== Rv1100 – Conserved protein, Mycobacterium tuberculosis ==

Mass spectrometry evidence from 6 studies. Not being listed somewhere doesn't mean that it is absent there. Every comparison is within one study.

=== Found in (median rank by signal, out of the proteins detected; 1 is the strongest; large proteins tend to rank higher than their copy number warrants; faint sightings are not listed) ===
cultured cells — no. 1200 of 2500 (5 studies, 780 to 1500)

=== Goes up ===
corramycin (0.125x MIC, 5 d) vs DMSO, in Mycobacterium tuberculosis H37Ra cells grown in 7H9 medium with OADC: 1.5-fold (n=4)
acid stress pH 4.5 vs pH 6.5, in culture filtrate of Mycobacterium tuberculosis clinical isolate S169 cultures: 2.5-fold (n=3)